Title: Dmel\CG5290 FI02004p in Drosophila melanogaster

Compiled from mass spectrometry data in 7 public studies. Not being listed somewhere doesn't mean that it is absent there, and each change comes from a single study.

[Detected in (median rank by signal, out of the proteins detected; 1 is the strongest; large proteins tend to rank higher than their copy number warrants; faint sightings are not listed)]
- S2R+ cells; rank 700 of 4200 (1 study)
- S2 cells; rank 620 of 1400 (1 study)
- S2 cells (Drosophila melanogaster with Cricket paralysis virus); rank 680 of 1400 (1 study)
- prepupa; rank 2700 of 6900 (1 study)
- testis; rank 2600 of 5700 (1 study)
- larva; rank 2600 of 5100 (2 studies, 2500 to 2700)

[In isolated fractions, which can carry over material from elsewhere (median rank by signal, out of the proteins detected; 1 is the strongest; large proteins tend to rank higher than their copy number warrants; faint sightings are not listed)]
- L2-4 cells, cytoplasm; rank 600 of 3300 (1 study)
- L2-4 cells, membranes; rank 1100 of 3900 (1 study)

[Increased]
- dissected guts of adult male Drosophila melanogaster; P. entomophila infection (6 h) vs uninfected: 1.8x (n=5)
- dissected guts of adult male Drosophila melanogaster; P. entomophila infection (16 h) vs uninfected: 2.1x (n=5)
- dissected guts of adult female Drosophila melanogaster; P. entomophila infection (16 h) vs uninfected: 3x (n=5)